Chlorocebus sabaeus FNDC3A Fibronectin type III domain containing 3A

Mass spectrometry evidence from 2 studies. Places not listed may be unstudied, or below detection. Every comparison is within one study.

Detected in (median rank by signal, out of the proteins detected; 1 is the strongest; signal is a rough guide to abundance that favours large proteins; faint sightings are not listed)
- COS-7 cells; no. 3600 of 7900 (1 study)
- Vero E6 cells (Chlorocebus sabaeus with Severe acute respiratory syndrome coronavirus 2); no. 4000 of 6100 (1 study)
- Vero E6 cells; no. 4100 of 6100 (1 study)